# ELP1 (Elongator complex protein 1) in Arabidopsis thaliana [Q9FNA4]

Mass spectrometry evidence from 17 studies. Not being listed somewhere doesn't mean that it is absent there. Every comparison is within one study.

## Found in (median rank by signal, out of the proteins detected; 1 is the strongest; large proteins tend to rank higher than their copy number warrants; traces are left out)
- cultured cells; #2000 of 5100 (2 studies, 1900 to 2200)
- cell suspension culture; #2300 of 4800 (1 study)
- whole plant; #3500 of 8500 (2 studies)
- seedling; #3300 of 6200 (4 studies, 2100 to 4500)
- mature pollen; #2600 of 3700 (1 study)
- seed; #3800 of 7800 (1 study)
- root; #4400 of 7100 (4 studies, 2400 to 5300)

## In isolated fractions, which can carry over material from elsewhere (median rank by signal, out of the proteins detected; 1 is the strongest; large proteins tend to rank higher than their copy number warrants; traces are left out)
- cell suspension culture, soluble fraction; #1400 of 6000 (1 study)

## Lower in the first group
- nitrogen starvation vs control with nitrogen — Arabidopsis thaliana Col-0 plants — 1.8-fold (n=4)
- carbon starvation vs control with carbon, in atg5 knockout — Arabidopsis thaliana plants — 2.5-fold (n=4)
- carbon starvation vs control with carbon, in atg7 knockout — Arabidopsis thaliana plants — 2.7-fold (n=4)
- nitrogen starvation vs control with nitrogen, in atg7 knockout — Arabidopsis thaliana plants — 2.4-fold (n=4); this study has 2 more such comparisons

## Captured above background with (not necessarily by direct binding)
- 3HA-FBW2 pull-down in ago1-27 mutant vs Col-0 control — anti-HA immunoprecipitates from Arabidopsis thaliana seedlings — quantified only in FBW2 in ago1-27 (n=4)